## Oryza sativa PL10B DEAD-box ATP-dependent RNA helicase 52B [Q6Z4K6]

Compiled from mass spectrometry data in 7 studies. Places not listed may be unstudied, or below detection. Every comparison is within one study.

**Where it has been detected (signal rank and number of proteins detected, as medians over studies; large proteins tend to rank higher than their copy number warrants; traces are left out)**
  shoot | #440 of 4300 (1 study)
  seed | #520 of 6000 (1 study)
  shoot (Oryza sativa with Rhizoctonia solani) | #460 of 4300 (1 study)
  leaf | #880 of 6200 (5 studies, 390 to 900)
  leaf (Oryza sativa with Magnaporthe oryzae) | #610 of 2300 (1 study)
  anther | #610 of 1700 (1 study)

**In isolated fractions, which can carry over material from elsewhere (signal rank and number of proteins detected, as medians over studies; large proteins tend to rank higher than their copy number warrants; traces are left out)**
  shoot, extracellular vesicles | #570 of 3900 (1 study)
  shoot, extracellular vesicles (Oryza sativa with Rhizoctonia solani) | #560 of 3300 (1 study)

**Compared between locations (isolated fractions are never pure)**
  seed vs leaf [Oryza sativa]: 2.3x higher (n=3)